Alg14 (UDP-N-acetylglucosamine transferase subunit ALG14) in Mus musculus

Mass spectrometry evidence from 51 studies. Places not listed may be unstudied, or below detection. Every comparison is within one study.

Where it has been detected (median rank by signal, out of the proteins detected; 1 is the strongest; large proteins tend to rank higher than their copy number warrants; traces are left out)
- liver-recruited macrophages; #2900 of 4600 (1 study)
- microglia; #3600 of 7200 (4 studies, 3200 to 4300)
- brain endothelial cells; #3200 of 5800 (2 studies, 3000 to 3500)
- spinal cord stem cell cultures; #3900 of 7700 (1 study)
- cardiomyocytes; #3300 of 5500 (1 study)
- retina; #4200 of 7300 (3 studies, 4000 to 4800)
- splenic red pulp macrophages; #4000 of 6400 (1 study)
- cerebellum; #3700 of 5500 (1 study)
- gonadal white adipocytes; #4400 of 7600 (1 study)
- pancreas; #4400 of 7400 (2 studies, 4400 to 4500)
- hepatocytes; #4400 of 7100 (2 studies, 4100 to 4600)
- liver; #4800 of 7600 (8 studies, middle half 4400 to 5200)
- pancreatic islets; #5000 of 8500 (2 studies, 5000 to 5100)
- brown adipose tissue; #4900 of 7900 (1 study)
- lung; #4600 of 7000 (3 studies, 2000 to 6200)
- C2C12 cells; #4700 of 7200 (1 study)
- glomeruli; #5500 of 9700 (1 study)
- thoracic aorta; #5100 of 7900 (1 study)
- subcutaneous adipose tissue; #5500 of 8700 (1 study)
- visceral adipose tissue; #5600 of 8700 (1 study)
- spinal cord macrophages; #5500 of 8400 (1 study)
- BV-2 cells; #5500 of 8100 (1 study)
- colon; #5900 of 8800 (1 study)
- kidney glomerulus; #5900 of 8800 (1 study)
- embryonic fibroblasts; #6200 of 8800 (3 studies, 4900 to 6200)

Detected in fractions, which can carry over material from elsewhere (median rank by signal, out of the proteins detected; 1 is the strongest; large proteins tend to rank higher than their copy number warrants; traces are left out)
- brain microvessels, microvascular fragments; #2300 of 9100 (1 study)

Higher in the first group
- Myc knockout vs control, in splenic follicular B cells from mice, sorted and activated in culture with anti-IgM and IL-4 for 24 h: 4.6-fold (n=3)
- sorafenib vs DMSO, in C2C12 mouse myotubes: quantified only in Sorafenib (n=3)
- CD3/CD28 activation for 48 h vs non-stimulated, empty vector, in primary CD4+ T cells from mice transduced with an empty vector: 1.9-fold (n=4)
- CYLD-deficient vs wild-type, day 4 of reprogramming, in mouse embryonic fibroblasts and early iPSC colonies during reprogramming with Yamanaka factors: 1.5-fold (n=3)
- Rbm20 P635L knock-in vs wild type, in NP-40 soluble fraction of left ventricles of 14-17 week old mice: 1.5-fold (n=6)
- Rbm20 R636Q knock-in vs wild type, in NP-40 soluble fraction of left ventricles of 14-17 week old mice: 1.6-fold (n=6)
- 4 weeks vs 1 week of age, in kidney of C57BL/6J mice: 1.8-fold (n=10)
- methionine-deprived diet vs control diet, both after ischemia-reperfusion injury, in kidney of male mice: 1.6-fold (n=3)

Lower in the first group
- Elp3 knockout vs control, both with 50 nM rapamycin, in mouse EPP2 pancreatic cancer cells with doxycycline-induced Cas9: 1.7-fold (n=5)
- 50 nM rapamycin (40 h) vs DMSO in Elp3 knockout cells, in mouse EPP2 pancreatic cancer cells with doxycycline-induced Cas9: 1.6-fold (n=5)
- ischemia-reperfusion injury vs sham, both on control diet, in kidney of male mice: 1.9-fold (n=3)
- imiquimod with vehicle gel vs vehicle gel only, in back skin of adult mice: 1.6-fold (n=6)